## Danio rerio fb78f10 Cytochrome b-c1 complex subunit Rieske, mitochondrial

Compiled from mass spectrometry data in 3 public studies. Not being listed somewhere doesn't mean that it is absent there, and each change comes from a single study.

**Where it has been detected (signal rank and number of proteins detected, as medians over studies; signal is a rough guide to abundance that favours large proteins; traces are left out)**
  ventricle — no. 130 of 5000 (1 study)
  atrium — no. 140 of 5300 (1 study)
  embryo — no. 330 of 7700 (1 study)
  larva — no. 370 of 6000 (1 study)